**SAUSA300_2271 – Phosphosugar-binding transcriptional regulator, Staphylococcus aureus**

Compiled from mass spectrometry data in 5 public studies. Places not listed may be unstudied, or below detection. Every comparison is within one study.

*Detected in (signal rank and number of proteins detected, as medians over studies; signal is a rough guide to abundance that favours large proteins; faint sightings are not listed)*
- cultured cells [no. 1200 of 1900 (2 studies, 1100 to 1300)]

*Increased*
- Staphylococcus aureus USA300 LAC wild-type cells grown in TSB | 500 µM 2,2-dipyridyl (6 h) vs untreated | 1.9× (n=3)
- Staphylococcus aureus USA300 JE2 cultures in BHI broth | cefazolin (16 µg/mL) vs untreated | 2.6× (n=3)
- Staphylococcus aureus JE2 (MRSA) cultures grown on agar | growth in milk vs growth on BHI | 3.6× (n=5)
- Staphylococcus aureus JE2 (MRSA) cultures grown on agar | growth in milk vs growth on bovine serum | 3.3× (n=5)